Isothreonic acid

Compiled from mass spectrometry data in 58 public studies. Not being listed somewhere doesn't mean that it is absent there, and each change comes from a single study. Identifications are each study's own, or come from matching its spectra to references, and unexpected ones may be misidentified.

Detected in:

blood plasma (Homo sapiens)	8 studies
blood serum (Mus musculus)	7 studies
liver (Mus musculus)	5 studies
blood serum (Homo sapiens)	3 studies
blood plasma (Mus musculus)	3 studies
cerebrospinal fluid (Homo sapiens)	2 studies
urine (Homo sapiens)	2 studies
kidney (Mus musculus)	2 studies
bone marrow-derived macrophages (Mus musculus)	2 studies
inflorescence (Arabidopsis thaliana)	1 study
leaf (Arabidopsis thaliana)	1 study
root (Arabidopsis thaliana)	1 study
cultured cells (Auxenochlorella protothecoides)	1 study
blood serum (Bos indicus)	1 study
blood plasma (Bos taurus)	1 study
uterine fluid (Bos taurus)	1 study
duodenum (Canis lupus familiaris)	1 study
ileum (Canis lupus familiaris)	1 study
colon (Canis lupus familiaris)	1 study
rectum (Canis lupus familiaris)	1 study
whole body (Drosophila melanogaster)	1 study
head (Drosophila melanogaster)	1 study
cultured cells (Escherichia coli)	1 study
feces (Felis catus)	1 study
MDA-MB-468 cells (Homo sapiens)	1 study
saliva (Homo sapiens)	1 study
PC-3 cells (Homo sapiens)	1 study
K562 cells (Homo sapiens)	1 study
breast milk (Homo sapiens)	1 study
liver (Homo sapiens)	1 study
feces (Homo sapiens)	1 study
cerebellum (Homo sapiens)	1 study
inferior temporal gyrus (Homo sapiens)	1 study
HEK293 cells (Homo sapiens)	1 study
juvenile (Metacarcinus magister)	1 study
blood plasma (Mirounga angustirostris)	1 study
lung (Mus musculus)	1 study
blood serum (Mus musculus with Pseudomonas aeruginosa)	1 study
cecal contents (Mus musculus with Clostridium sporogenes)	1 study
feces (Mus musculus with Clostridium sporogenes)	1 study
urine (Mus musculus)	1 study
cecal contents (Mus musculus with Bacteroides thetaiotaomicron with Clostridium sporogenes with Escherichia coli)	1 study
cecal contents (Mus musculus with Bacteroides thetaiotaomicron with Clostridium sporogenes with Escherichia coli with Clostridioides difficile)	1 study
skeletal muscle (Mus musculus)	1 study
brain (Mus musculus)	1 study
heart (Mus musculus)	1 study
whole plant (Oryza sativa)	1 study
duodenum (Rattus norvegicus)	1 study
ileum (Rattus norvegicus)	1 study
heart (Rattus norvegicus)	1 study
liver (Rattus norvegicus)	1 study
blood serum (Rattus norvegicus)	1 study
esophageal epithelium (Rattus norvegicus)	1 study
cultured cells (Saccharomyces cerevisiae)	1 study
feces (Sus scrofa)	1 study
feces (Sus scrofa with Escherichia coli)	1 study
wine (Vitis vinifera)	1 study
feces (microbial community with Canis lupus familiaris)	1 study

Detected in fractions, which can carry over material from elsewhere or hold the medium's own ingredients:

cultured cells, culture medium (Escherichia coli)	1 study

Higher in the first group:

60 min vs 0 min of insulin infusion, late fasting — blood plasma of fasting northern elephant seals — 2.1× (n=4)
4 h fast vs fed, SIRT6 overexpression — serum of 15-month-old male mice — 1.6× (n=6)
LPS (24 h) vs untreated, in Nos2 knockout — mouse bone marrow-derived macrophages — 2.2× (n=5)

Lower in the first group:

1000 nM methotrexate (24 h) vs vehicle — human K562 cells — 3.1× (n=10)
homocysteine medium (12 h) vs methionine medium — human MDA-MB-468 breast cancer cells — 1.8× (n=4)
cows with metritis vs matched cows without metritis, on the day of metritis diagnosis — uterine fluid of Holstein dairy cows — 2.6× (n=52)